Oryza sativa Os10g0552900 – 3-hydroxyisobutyryl-CoA hydrolase [A0A8J8Y805]

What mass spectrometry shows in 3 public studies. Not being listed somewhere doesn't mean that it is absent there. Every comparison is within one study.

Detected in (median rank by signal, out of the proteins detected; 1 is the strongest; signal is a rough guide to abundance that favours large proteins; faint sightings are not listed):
- leaf | #2600 of 7700 (2 studies, 2300 to 3000)
- seedling | #2200 of 4200 (1 study)
- seed | #3600 of 6000 (1 study)